== Cricetulus griseus T-complex protein 1 subunit eta (H671_8g19533) [G3HYB7] ==

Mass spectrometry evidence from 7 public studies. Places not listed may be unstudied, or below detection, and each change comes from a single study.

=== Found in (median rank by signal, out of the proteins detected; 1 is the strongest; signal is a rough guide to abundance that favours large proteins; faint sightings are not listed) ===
- CHO-K1 cells; #120 of 3000 (5 studies, 99 to 230)
- CHO-K1GS cells; #220 of 4700 (1 study)

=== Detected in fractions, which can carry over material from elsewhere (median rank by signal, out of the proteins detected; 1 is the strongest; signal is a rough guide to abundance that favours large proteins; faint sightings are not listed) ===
- CHO cells, subcellular fractions pooled; #89 of 4600 (1 study)
- CHO cells, culture medium; #170 of 1400 (1 study)

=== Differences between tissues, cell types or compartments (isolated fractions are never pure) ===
- small extracellular vesicles vs microvesicles, late death phase, in Cricetulus griseus CHO-K1 cells: quantified only in EV late death (n=2)
- small extracellular vesicles vs soluble host cell protein, late death phase, in Cricetulus griseus CHO-K1 cells: quantified only in EV late death (n=2)